Title: MSMEG_5924 Lipoprotein LpqN in Mycolicibacterium smegmatis [A0R4R2]

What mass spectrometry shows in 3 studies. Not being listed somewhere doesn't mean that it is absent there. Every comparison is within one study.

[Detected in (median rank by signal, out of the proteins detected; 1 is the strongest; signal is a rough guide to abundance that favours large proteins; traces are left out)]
* cultured cells: no. 1200 of 2500 (2 studies, 830 to 1500)

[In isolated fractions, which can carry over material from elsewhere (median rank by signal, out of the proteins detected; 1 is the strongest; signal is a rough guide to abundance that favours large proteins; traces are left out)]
* cultured cells, ribosomes: no. 390 of 3100 (1 study)

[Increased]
* heat shock 45 °C for 3 h vs 37 °C, wild type — Mycolicibacterium smegmatis MC2 155 cultures grown in 7H9 medium — 1.6x (n=3)